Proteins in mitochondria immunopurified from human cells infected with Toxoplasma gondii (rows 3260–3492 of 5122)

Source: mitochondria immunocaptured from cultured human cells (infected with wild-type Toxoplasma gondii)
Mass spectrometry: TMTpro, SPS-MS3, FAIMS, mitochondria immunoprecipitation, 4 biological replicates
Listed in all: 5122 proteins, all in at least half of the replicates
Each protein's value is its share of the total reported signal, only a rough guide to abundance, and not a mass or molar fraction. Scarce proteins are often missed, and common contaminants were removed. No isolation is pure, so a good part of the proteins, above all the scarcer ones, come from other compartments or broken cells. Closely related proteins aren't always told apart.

rank	gene name	protein	matched species	amount (ppm)
3260	TGGT1_236570	Lysine decarboxylase family protein	Toxoplasma gondii	12
3261	PALS1	Protein PALS1	Homo sapiens	12
3262	ALG9	Alpha-1,2-mannosyltransferase ALG9	Homo sapiens	12
3263	PEX11B	Peroxisomal membrane protein 11B	Homo sapiens	12
3264	ACACA	Acetyl-CoA carboxylase 1	Homo sapiens	12
3265	TGGT1_224900	Putative adenylate kinase	Toxoplasma gondii	12
3266	CLMP	CXADR-like membrane protein	Homo sapiens	12
3267	MTARC2	Mitochondrial amidoxime reducing component 2	Homo sapiens	12
3268	COL16A1	Collagen alpha-1(XVI) chain	Homo sapiens	12
3269	C3	Complement C3	Homo sapiens	12
3270	DDRGK1	DDRGK domain-containing protein 1	Homo sapiens	12
3271	TGGT1_232410	PDI family protein	Toxoplasma gondii	12
3272	HTRA1	Serine protease HTRA1	Homo sapiens	12
3273	DRG1	Developmentally-regulated GTP-binding protein 1	Homo sapiens	12
3274	BCOR	BCL-6 corepressor	Homo sapiens	12
3275	TGGT1_264990	Uncharacterized protein	Toxoplasma gondii	12
3276	ASXL1	Polycomb group protein ASXL1	Homo sapiens	12
3277	PRRC1	Protein PRRC1	Homo sapiens	11
3278	FUT11	GDP-fucose protein O-fucosyltransferase 4	Homo sapiens	11
3279	CXXC1	CXXC-type zinc finger protein 1	Homo sapiens	11
3280	DNM2	Dynamin-2	Homo sapiens	11
3281	TGGT1_211630	Uncharacterized protein	Toxoplasma gondii	11
3282	TGGT1_286580	Serine aminopeptidase S33 domain-containing protein	Toxoplasma gondii	11
3283	TGGT1_214840	AP2 domain transcription factor AP2X-7	Toxoplasma gondii	11
3284	LAMTOR3	Ragulator complex protein LAMTOR3	Homo sapiens	11
3285	PIGA	Phosphatidylinositol N-acetylglucosaminyltransferase subunit A	Homo sapiens	11
3286	TNPO1	Transportin-1	Homo sapiens	11
3287	ARPC3	Actin-related protein 2/3 complex subunit 3	Homo sapiens	11
3288	TGGT1_321430	RecA family profile 1 domain-containing protein	Toxoplasma gondii	11
3289	CAPZA1	F-actin-capping protein subunit alpha-1	Homo sapiens	11
3290	FAM177A1	Protein FAM177A1	Homo sapiens	11
3291	NUP43	Nucleoporin Nup43	Homo sapiens	11
3292	TGGT1_315230	Uncharacterized protein	Toxoplasma gondii	11
3293	OTUD6B	Deubiquitinase OTUD6B	Homo sapiens	11
3294	PHLDB2	Pleckstrin homology-like domain family B member 2	Homo sapiens	11
3295	SYNPO	Synaptopodin	Homo sapiens	11
3296	PSMD11	26S proteasome non-ATPase regulatory subunit 11	Homo sapiens	11
3297	SPAG9	C-Jun-amino-terminal kinase-interacting protein 4	Homo sapiens	11
3298	CACNA2D1	Voltage-dependent calcium channel subunit alpha-2/delta-1	Homo sapiens	11
3299	FOSL1	Fos-related antigen 1	Homo sapiens	11
3300	TGGT1_281675	Protein kinase domain-containing protein	Toxoplasma gondii	11
3301	SLC12A7	Solute carrier family 12 member 7	Homo sapiens	11
3302	NRG1	Pro-neuregulin-1, membrane-bound isoform	Homo sapiens	11
3303	THOC3	THO complex subunit 3	Homo sapiens	11
3304	TGGT1_261010	Putative tat-binding family protein	Toxoplasma gondii	11
3305	CHAF1A	Chromatin assembly factor 1 subunit A	Homo sapiens	11
3306	YWHAQ	14-3-3 protein theta	Homo sapiens	11
3307	SLCO4A1	Solute carrier organic anion transporter family member 4A1	Homo sapiens	11
3308	ARHGEF39	Rho guanine nucleotide exchange factor 39	Homo sapiens	11
3309	SGSH	N-sulphoglucosamine sulphohydrolase	Homo sapiens	11
3310	PRKACA	cAMP-dependent protein kinase catalytic subunit alpha	Homo sapiens	11
3311	HS6ST2	Heparan-sulfate 6-O-sulfotransferase 2	Homo sapiens	11
3312	AP2A1	AP-2 complex subunit alpha-1	Homo sapiens	11
3313	XRN2	5'-3' exoribonuclease 2	Homo sapiens	11
3314	SLC25A36/SLC25A33	Solute carrier family 25 member 36	Homo sapiens	11
3315	NSDHL	Sterol-4-alpha-carboxylate 3-dehydrogenase, decarboxylating	Homo sapiens	11
3316	TGGT1_314790	Small nuclear ribonucleoprotein G	Toxoplasma gondii	11
3317	IGSF8	Immunoglobulin superfamily member 8	Homo sapiens	11
3318	NASP	Nuclear autoantigenic sperm protein	Homo sapiens	11
3319	SECISBP2L	Selenocysteine insertion sequence-binding protein 2-like	Homo sapiens	11
3320	ZBTB1	Zinc finger and BTB domain-containing protein 1	Homo sapiens	11
3321	TGGT1_310780	Dense granule protein GRA4	Toxoplasma gondii	11
3322	TGGT1_309740	Small nuclear ribonucleoprotein Sm D3	Toxoplasma gondii	11
3323	BET1L	BET1-like protein	Homo sapiens	11
3324	CNOT1	CCR4-NOT transcription complex subunit 1	Homo sapiens	11
3325	WDR48	WD repeat-containing protein 48	Homo sapiens	11
3326	CENPH	Centromere protein H	Homo sapiens	11
3327	L1CAM	Neural cell adhesion molecule L1	Homo sapiens	11
3328	CAVIN2	Caveolae-associated protein 2	Homo sapiens	11
3329	PRXL2A	Peroxiredoxin-like 2A	Homo sapiens	11
3330	MAX	Protein max	Homo sapiens	11
3331	CLSPN	Claspin	Homo sapiens	11
3332	SMU1	WD40 repeat-containing protein SMU1	Homo sapiens	11
3333	PEX19	Peroxisomal biogenesis factor 19	Homo sapiens	11
3334	EPB41L3	Band 4.1-like protein 3	Homo sapiens	11
3335	MSH6	DNA mismatch repair protein Msh6	Homo sapiens	11
3336	RXRB	Retinoic acid receptor RXR-beta	Homo sapiens	11
3337	CHPF2	Chondroitin sulfate glucuronyltransferase	Homo sapiens	11
3338	TAF12	Transcription initiation factor TFIID subunit 12	Homo sapiens	11
3339	ADAM15	Disintegrin and metalloproteinase domain-containing protein 15	Homo sapiens	11
3340	CAMLG	Guided entry of tail-anchored proteins factor CAMLG	Homo sapiens	11
3341	COL18A1	Collagen alpha-1(XVIII) chain	Homo sapiens	11
3342	CEBPD	CCAAT/enhancer-binding protein delta	Homo sapiens	11
3343	TGGT1_293430	Transmembrane protein	Toxoplasma gondii	11
3344	ZNF444	Zinc finger protein 444	Homo sapiens	10
3345	TOR1B	Torsin-1B	Homo sapiens	10
3346	COX18	Cytochrome c oxidase assembly protein COX18, mitochondrial	Homo sapiens	10
3347	LCLAT1	Lysocardiolipin acyltransferase 1	Homo sapiens	10
3348	ARL8B	ADP-ribosylation factor-like protein 8B	Homo sapiens	10
3349	PLXND1	Plexin-D1	Homo sapiens	10
3350	DENND2B	DENN domain-containing protein 2B	Homo sapiens	10
3351	VPS37C	Vacuolar protein sorting-associated protein 37C	Homo sapiens	10
3352	PIEZO1	Piezo-type mechanosensitive ion channel component 1	Homo sapiens	10
3353	SHCBP1	SHC SH2 domain-binding protein 1	Homo sapiens	10
3354	TGGT1_205710	Lysine--tRNA ligase	Toxoplasma gondii	10
3355	SP1	Transcription factor Sp1	Homo sapiens	10
3356	ELOB	Elongin-B	Homo sapiens	10
3357	LSM7	U6 snRNA-associated Sm-like protein LSm7	Homo sapiens	10
3358	KIF11	Kinesin-like protein KIF11	Homo sapiens	10
3359	RSF1	Remodeling and spacing factor 1	Homo sapiens	10
3360	RBM10	RNA-binding protein 10	Homo sapiens	10
3361	NSRP1	Nuclear speckle splicing regulatory protein 1	Homo sapiens	10
3362	HSPA4L	Heat shock 70 kDa protein 4L	Homo sapiens	10
3363	TGGT1_215910	Bacterial alpha-2-macroglobulin MG10 domain-containing protein	Toxoplasma gondii	10
3364	TGGT1_249360	RED family protein	Toxoplasma gondii	10
3365	CSNK1E	Casein kinase I isoform epsilon	Homo sapiens	10
3366	SUB1	Activated RNA polymerase II transcriptional coactivator p15	Homo sapiens	10
3367	GPS2	G protein pathway suppressor 2	Homo sapiens	10
3368	PSMA4	Proteasome subunit alpha type-4	Homo sapiens	10
3369	HOXC10	Homeobox protein Hox-C10	Homo sapiens	10
3370	TGGT1_280540	HEAT repeat-containing protein	Toxoplasma gondii	10
3371	TGGT1_224740	DUF3752 domain-containing protein	Toxoplasma gondii	10
3372	TGGT1_250955	KRUF family protein	Toxoplasma gondii	10
3373	RAMAC	RNA guanine-N7 methyltransferase activating subunit	Homo sapiens	10
3374	EXOSC2	Exosome complex component RRP4	Homo sapiens	10
3375	TIMM17B	Mitochondrial import inner membrane translocase subunit Tim17-B	Homo sapiens	10
3376	TGGT1_318420	Putative 30S ribosomal protein S16	Toxoplasma gondii	10
3377	TRIP6	Thyroid receptor-interacting protein 6	Homo sapiens	10
3378	TGGT1_218240	Transmembrane protein	Toxoplasma gondii	10
3379	ATXN2	Ataxin-2	Homo sapiens	10
3380	POLR2D	DNA-directed RNA polymerase II subunit RPB4	Homo sapiens	10
3381	TGGT1_278490	Zn-finger, RING domain containing protein	Toxoplasma gondii	10
3382	VAT1	Synaptic vesicle membrane protein VAT-1 homolog	Homo sapiens	10
3383	MAP2K1	Dual specificity mitogen-activated protein kinase kinase 1	Homo sapiens	10
3384	GOLM1	Golgi membrane protein 1	Homo sapiens	9.9
3385	PON2	Serum paraoxonase/arylesterase 2	Homo sapiens	9.9
3386	OARD1	ADP-ribose glycohydrolase OARD1	Homo sapiens	9.9
3387	AXIN1	Axin-1	Homo sapiens	9.9
3388	EMC8	ER membrane protein complex subunit 8	Homo sapiens	9.9
3389	KNL1	Outer kinetochore KNL1 complex subunit KNL1	Homo sapiens	9.9
3390	BLVRB	Flavin reductase (NADPH)	Homo sapiens	9.9
3391	TGGT1_207620	Pyridine nucleotide-disulfide oxidoreductase domain-containing protein	Toxoplasma gondii	9.9
3392	MED6	Mediator of RNA polymerase II transcription subunit 6	Homo sapiens	9.9
3393	CGAS	Cyclic GMP-AMP synthase	Homo sapiens	9.9
3394	STX10	Syntaxin-10	Homo sapiens	9.9
3395	ITPRIP	Inositol 1,4,5-trisphosphate receptor-interacting protein	Homo sapiens	9.9
3396	AGA	N(4)-(beta-N-acetylglucosaminyl)-L-asparaginase	Homo sapiens	9.8
3397	CCNB2	G2/mitotic-specific cyclin-B2	Homo sapiens	9.8
3398	TAP1	Antigen peptide transporter 1	Homo sapiens	9.8
3399	ROMO1	Reactive oxygen species modulator 1	Homo sapiens	9.8
3400	TGGT1_240510	Uncharacterized protein	Toxoplasma gondii	9.8
3401	SLC25A21	Mitochondrial 2-oxodicarboxylate carrier	Homo sapiens	9.8
3402	ZNF687	Zinc finger protein 687	Homo sapiens	9.8
3403	TGGT1_230980	Myosin I	Toxoplasma gondii	9.8
3404	TGGT1_211860	Transmembrane protein	Toxoplasma gondii	9.7
3405	ACTR5	Actin-related protein 5	Homo sapiens	9.7
3406	TGGT1_219850	proline--tRNA ligase	Toxoplasma gondii	9.7
3407	CUL4A	Cullin-4A	Homo sapiens	9.7
3408	UTP20	Small subunit processome component 20 homolog	Homo sapiens	9.7
3409	EMSY	BRCA2-interacting transcriptional repressor EMSY	Homo sapiens	9.7
3410	CERCAM	Inactive glycosyltransferase 25 family member 3	Homo sapiens	9.7
3411	NDE1	Nuclear distribution protein nudE homolog 1	Homo sapiens	9.7
3412	NUP85	Nuclear pore complex protein Nup85	Homo sapiens	9.6
3413	TGGT1_286630	Redoxin domain-containing protein	Toxoplasma gondii	9.6
3414	P4HA3	Prolyl 4-hydroxylase subunit alpha-3	Homo sapiens	9.6
3415	GDF15	Growth/differentiation factor 15	Homo sapiens	9.6
3416	RLIM	E3 ubiquitin-protein ligase RLIM	Homo sapiens	9.6
3417	MAT2A	S-adenosylmethionine synthase isoform type-2	Homo sapiens	9.6
3418	RHOT1	Mitochondrial Rho GTPase 1	Homo sapiens	9.6
3419	TCIM	Transcriptional and immune response regulator	Homo sapiens	9.6
3420	TGGT1_257350	Putative eukaryotic translation initiation factor	Toxoplasma gondii	9.5
3421	MVP	Major vault protein	Homo sapiens	9.5
3422	PDXDC1	Pyridoxal-dependent decarboxylase domain-containing protein 1	Homo sapiens	9.5
3423	DIAPH3	Protein diaphanous homolog 3	Homo sapiens	9.5
3424	TGGT1_222300	Transmembrane protein	Toxoplasma gondii	9.5
3425	HAUS1	HAUS augmin-like complex subunit 1	Homo sapiens	9.5
3426	NT5E	5'-nucleotidase	Homo sapiens	9.5
3427	PELP1	Proline-, glutamic acid- and leucine-rich protein 1	Homo sapiens	9.4
3428	RAB8B	Ras-related protein Rab-8B	Homo sapiens	9.4
3429	NF2	Merlin	Homo sapiens	9.4
3430	PSMC6	26S proteasome regulatory subunit 10B	Homo sapiens	9.4
3431	TGGT1_308580	Lon protease homolog	Toxoplasma gondii	9.4
3432	TGGT1_289830	Eukaryotic translation initiation factor 3 subunit I	Toxoplasma gondii	9.4
3433	MRE11	Double-strand break repair protein MRE11	Homo sapiens	9.4
3434	HNRNPH2	Heterogeneous nuclear ribonucleoprotein H2	Homo sapiens	9.4
3435	TGGT1_315320	SAG-related sequence SRS52A	Toxoplasma gondii	9.4
3436	PHF23	PHD finger protein 23	Homo sapiens	9.4
3437	NFIC	Nuclear factor 1 C-type	Homo sapiens	9.4
3438	UTP4	U3 small nucleolar RNA-associated protein 4 homolog	Homo sapiens	9.3
3439	ANXA7	Annexin A7	Homo sapiens	9.3
3440	DNMT1	DNA (cytosine-5)-methyltransferase 1	Homo sapiens	9.3
3441	TOP1MT	DNA topoisomerase I, mitochondrial	Homo sapiens	9.3
3442	ADAM12	Disintegrin and metalloproteinase domain-containing protein 12	Homo sapiens	9.3
3443	LINC02693	Putative uncharacterized protein LINC02693	Homo sapiens	9.3
3444	CEP63	Centrosomal protein of 63 kDa	Homo sapiens	9.3
3445	THAP11	THAP domain-containing protein 11	Homo sapiens	9.3
3446	TGGT1_280600	Histidine--tRNA ligase, cytoplasmic	Toxoplasma gondii	9.3
3447	CCDC15	Coiled-coil domain-containing protein 15	Homo sapiens	9.3
3448	TAF2	Transcription initiation factor TFIID subunit 2	Homo sapiens	9.3
3449	EXOSC6	Exosome complex component MTR3	Homo sapiens	9.3
3450	EIF4ENIF1	Eukaryotic translation initiation factor 4E transporter	Homo sapiens	9.3
3451	SMARCA1	SWI/SNF-related matrix-associated actin-dependent regulator of chromatin subfamily A member 1	Homo sapiens	9.2
3452	PWWP2A	PWWP domain-containing protein 2A	Homo sapiens	9.2
3453	TGGT1_316540	IMC sub-compartment protein ISP3	Toxoplasma gondii	9.2
3454	ACTR1A	Alpha-centractin	Homo sapiens	9.2
3455	PROSER3	Proline and serine rich 3	Homo sapiens	9.2
3456	NFKB2	Nuclear factor NF-kappa-B p100 subunit	Homo sapiens	9.2
3457	SEZ6L2	Seizure 6-like protein 2	Homo sapiens	9.2
3458	WASF2	Actin-binding protein WASF2	Homo sapiens	9.2
3459	LAMTOR2	Ragulator complex protein LAMTOR2	Homo sapiens	9.2
3460	CEMIP2	Cell surface hyaluronidase CEMIP2	Homo sapiens	9.2
3461	KLF4	Krueppel-like factor 4	Homo sapiens	9.1
3462	TGGT1_252290	Importin subunit alpha	Toxoplasma gondii	9.1
3463	UACA	Uveal autoantigen with coiled-coil domains and ankyrin repeats	Homo sapiens	9.1
3464	MYL9	Myosin regulatory light polypeptide 9	Homo sapiens	9.1
3465	GOPC	Golgi-associated PDZ and coiled-coil motif-containing protein	Homo sapiens	9.1
3466	TGGT1_253900	Delta-aminolevulinic acid dehydratase	Toxoplasma gondii	9.1
3467	CD47	Leukocyte surface antigen CD47	Homo sapiens	9.1
3468	TGGT1_243290	Transmembrane protein	Toxoplasma gondii	9.1
3469	CD99	CD99 antigen	Homo sapiens	9.1
3470	TGGT1_236540	RNA recognition motif-containing protein	Toxoplasma gondii	9.1
3471	TGGT1_313230	Eukaryotic translation initiation factor 2 subunit 1	Toxoplasma gondii	9.1
3472	MICA	MHC class I polypeptide-related sequence A	Homo sapiens	9.1
3473	SNRPF	Small nuclear ribonucleoprotein F	Homo sapiens	9.1
3474	RANGAP1	Ran GTPase-activating protein 1	Homo sapiens	9.1
3475	TTC13	Tetratricopeptide repeat protein 13	Homo sapiens	9.1
3476	TGGT1_310010	Rhoptry neck protein RON1	Toxoplasma gondii	9.1
3477	WDR13	WD repeat-containing protein 13	Homo sapiens	9
3478	LTBP1	Latent-transforming growth factor beta-binding protein 1	Homo sapiens	9
3479	CHMP1A	Charged multivesicular body protein 1a	Homo sapiens	9
3480	CTBP1	C-terminal-binding protein 1	Homo sapiens	9
3481	XRCC1	DNA repair protein XRCC1	Homo sapiens	9
3482	TGGT1_208560	Carrier superfamily protein	Toxoplasma gondii	9
3483	ARL6IP5	PRA1 family protein 3	Homo sapiens	9
3484	PRKAR1A	cAMP-dependent protein kinase type I-alpha regulatory subunit	Homo sapiens	9
3485	NT5C	5'(3')-deoxyribonucleotidase, cytosolic type	Homo sapiens	8.9
3486	RPA3	Replication protein A 14 kDa subunit	Homo sapiens	8.9
3487	AKR1A1	Aldo-keto reductase family 1 member A1	Homo sapiens	8.9
3488	WIZ	Protein Wiz	Homo sapiens	8.9
3489	CDK11B	Cyclin-dependent kinase 11B	Homo sapiens	8.9
3490	SEC16A	Protein transport protein Sec16A	Homo sapiens	8.8
3491	GMEB1	Glucocorticoid modulatory element-binding protein 1	Homo sapiens	8.8
3492	TGGT1_258130	Rab1 protein	Toxoplasma gondii	8.8